== Drosophila melanogaster lig3 DNA ligase ==

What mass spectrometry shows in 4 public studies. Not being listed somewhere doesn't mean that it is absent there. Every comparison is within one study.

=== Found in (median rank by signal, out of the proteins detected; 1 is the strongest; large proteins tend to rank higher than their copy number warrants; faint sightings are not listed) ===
- S2R+ cells: #2800 of 4200 (1 study)

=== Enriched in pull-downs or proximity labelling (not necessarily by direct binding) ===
- H2A.Z-FlagHA pull-down vs control pull-down, in anti-FLAG pull-downs from Drosophila melanogaster ovaries: quantified only in H2A.Z bait (n=3)
- formaldehyde crosslinked vs non-crosslinked, in oligo-dT polyA+ RNA pull-downs from Drosophila S2 cells: quantified only in FA (n=3)
- double-stranded ISD vs single-stranded ISD DNA, in nucleic acid affinity pull-downs from lysates of Drosophila melanogaster S2 cells: 440-fold (n=3)